Title: Basic secretory protease (VIT_03s0091g00160) in Vitis vinifera

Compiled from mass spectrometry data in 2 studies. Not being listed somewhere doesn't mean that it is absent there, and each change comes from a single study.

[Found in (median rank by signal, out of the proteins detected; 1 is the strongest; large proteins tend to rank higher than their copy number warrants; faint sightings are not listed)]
- leaf petiole  rank 290 of 3900 (1 study)
- berry skin (Vitis vinifera with Vitis berlandieri with Vitis riparia)  rank 200 of 1000 (1 study)
- leaf petiole (Vitis vinifera with Grapevine red blotch virus)  rank 420 of 4000 (1 study)
- berry skin (Vitis vinifera with Vitis labrusca)  rank 220 of 820 (1 study)
- leaf  rank 440 of 2300 (1 study)
- leaf (Vitis vinifera with Grapevine red blotch virus)  rank 500 of 2400 (1 study)
- young leaf  rank 640 of 2400 (1 study)
- young leaf (Vitis vinifera with Grapevine red blotch virus)  rank 700 of 2400 (1 study)
- berry skin  rank 580 of 1000 (1 study)